5569591 (NSFL1 cofactor p47) in Aedes aegypti

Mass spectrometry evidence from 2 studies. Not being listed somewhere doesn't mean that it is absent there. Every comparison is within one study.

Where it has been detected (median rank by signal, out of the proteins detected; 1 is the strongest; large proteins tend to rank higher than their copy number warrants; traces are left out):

- Aag-2 cells | no. 370 of 1400 (1 study)
- Aag-2 cells (Aedes aegypti with Chikungunya virus) | no. 420 of 1300 (1 study)
- testis (Aedes aegypti with Wolbachia pipientis) | no. 690 of 2400 (1 study)

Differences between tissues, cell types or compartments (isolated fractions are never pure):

- Aedes aegypti; early embryo vs testis: 4.6x lower (n=3)